== Plasmodium berghei PBANKA_0807600 (40S ribosomal protein S11, putative) ==

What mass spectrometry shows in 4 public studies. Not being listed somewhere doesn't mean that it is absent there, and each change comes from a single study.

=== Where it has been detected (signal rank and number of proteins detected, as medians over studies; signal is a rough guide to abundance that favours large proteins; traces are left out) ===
• zygotes: #140 of 1200 (1 study)
• salivary gland (Anopheles gambiae with Plasmodium berghei): #450 of 3000 (1 study)
• schizonts: #380 of 1800 (1 study)

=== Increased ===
• Plasmodium berghei infection vs uninfected [salivary glands of adult female Anopheles gambiae mosquitoes]: quantified only in P. berghei infected (n=3)

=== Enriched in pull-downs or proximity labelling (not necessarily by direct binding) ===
• mCherry-PP1c pull-down vs wild-type control pull-down [anti-RFP pull-downs from Plasmodium berghei ANKA schizonts]: 3.1-fold (n=5)